Title: PYP1 (Polyol phosphate phosphatase PYP1) in Saccharomyces cerevisiae

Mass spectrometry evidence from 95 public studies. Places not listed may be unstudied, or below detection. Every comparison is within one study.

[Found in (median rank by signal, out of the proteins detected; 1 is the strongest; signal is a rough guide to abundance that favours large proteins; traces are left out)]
  cultured cells [#420 of 2900 (89 studies, middle half 330 to 530)]
  colonies [#560 of 2500 (1 study)]
  meiotic cells [#680 of 2600 (1 study)]

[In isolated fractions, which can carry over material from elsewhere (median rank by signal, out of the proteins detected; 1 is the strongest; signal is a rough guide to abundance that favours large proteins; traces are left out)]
  cultured cells, nucleus [#240 of 3300 (1 study)]
  cultured cells, cytosol [#280 of 2600 (1 study)]
  cultured cells, soluble fraction [#330 of 2700 (2 studies, 230 to 420)]
  cultured cells, chromatin [#830 of 4300 (2 studies, 750 to 910)]
  cultured cells, insoluble fraction [#760 of 2800 (1 study)]
  cultured cells, 24,000 g pellet [#850 of 3400 (1 study)]
  cultured cells, 12,000 g pellet [#880 of 3600 (1 study)]
  cultured cells, 3,000 g pellet [#1000 of 3900 (1 study)]
  cultured cells, 6,000 g pellet [#1100 of 4000 (1 study)]
  cultured cells, 1,000 g pellet [#1200 of 3900 (1 study)]

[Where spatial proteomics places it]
  cytosol [yeast cells]

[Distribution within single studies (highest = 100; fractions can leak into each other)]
  fractions of cultured cells: whole 100, crude membranes 11, carbonate-washed membranes 7, ER membranes, Rtn1 immunoisolation 3
  fractions of cultured cells: 30 kDa filter retentate 100, 50 kDa filter retentate 43, 100 kDa filter retentate 25
  fractions of cultured cells: cytosol 100, 3,000 g pellet 26, 1,000 g pellet 20, 12,000 g pellet 20, down to 78,000 g pellet 5

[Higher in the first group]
  Saccharomyces cerevisiae cells | 42 °C for 60 min vs 25 °C, Hsf1-depleted Msn2/4-deleted cells | 2.4x (n=3)
  Saccharomyces cerevisiae cells | 37 °C for 60 min vs 25 °C, Hsf1-depleted Msn2/4-deleted cells | 2.2x (n=3)
  Saccharomyces cerevisiae cells | Hsf1 depletion with Msn2/Msn4 deletion vs wild type, at 37 °C for 60 min | 2.7x (n=3)
  Saccharomyces cerevisiae anchor-away strain cells | 42 °C for 30 min vs 25 °C, Hsf1-depleted Msn2/4-deleted cells | 2x (n=3)
  clarified lysate of Saccharomyces cerevisiae BY4742 cells from log-phase culture | desiccated and rehydrated soluble fraction vs total lysate | 1.8x (n=3)

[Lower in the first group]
  soluble fraction of Saccharomyces cerevisiae cultures | 42 °C for 30 min then recovery at 25 °C vs 25 °C | 1.8x (n=3)
  soluble fraction of Saccharomyces cerevisiae cultures | 46 °C for 30 min vs 25 °C | 3.7x (n=3)
  Saccharomyces cerevisiae cells | ethanol vs glucose as carbon source, wild type | 3.2x (n=4)

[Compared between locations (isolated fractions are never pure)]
  Saccharomyces cerevisiae cells expressing Elo3 bait grown in SCD complete medium | Elo3-isolated ER membranes vs whole cell lysate | 5.2x lower (n=3)
  Saccharomyces cerevisiae cells expressing Rtn1 bait grown in SCD complete medium | Rtn1-isolated ER membranes vs whole cell lysate | 4.4x lower (n=3)